Title: CELE_T27E7.1 (Secreted protein), Caenorhabditis elegans

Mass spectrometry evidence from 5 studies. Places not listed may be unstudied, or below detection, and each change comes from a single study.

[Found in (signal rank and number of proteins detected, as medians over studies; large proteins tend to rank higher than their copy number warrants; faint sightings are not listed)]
• whole organism | rank 2800 of 4800 (2 studies, 2400 to 3100)
• whole animal | rank 3000 of 5200 (2 studies, 2500 to 3400)

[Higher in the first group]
• GCN1 mutant vs wild type, young [polysome fraction of Caenorhabditis elegans]: 2.4-fold (n=3)

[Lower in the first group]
• ufd-3 mutant vs wild type [whole Caenorhabditis elegans worms]: 2-fold (n=3)